# CD40 signalling complex in mouse primary B cells after 5 min of anti-CD40 stimulation

LPS-expanded splenic B cells came from knock-in mice whose CD40 carries a One-Strep tag on its mouse cytoplasmic tail and has a human extracellular region. The cells were stimulated for 300 seconds with an antibody against human CD40, mimicking engagement by CD40 ligand. CD40 complexes were then isolated on Strep-Tactin beads. Equivalent purifications from wild-type B cells define the nonspecific background.

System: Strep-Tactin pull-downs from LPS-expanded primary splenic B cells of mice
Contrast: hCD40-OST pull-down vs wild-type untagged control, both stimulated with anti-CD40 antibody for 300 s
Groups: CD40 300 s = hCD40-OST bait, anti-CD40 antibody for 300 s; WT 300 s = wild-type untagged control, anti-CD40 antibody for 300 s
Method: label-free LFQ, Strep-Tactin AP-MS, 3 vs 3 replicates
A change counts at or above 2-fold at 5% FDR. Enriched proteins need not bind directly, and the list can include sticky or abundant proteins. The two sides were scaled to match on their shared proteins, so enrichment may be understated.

Of 1148 proteins compared, 2 were enriched.

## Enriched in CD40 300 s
P25942HyB [11000×, 3/3 agree, q=7e-05]
Traf2 (TNF receptor-associated factor 2) [200×, 3/3 agree, q=0.003]

At this time point, TRAF2 is enriched alongside the chimeric bait (listed as P25942HyB). TRAF2 is the adaptor that links CD40 to ubiquitin ligases and NF-κB activation.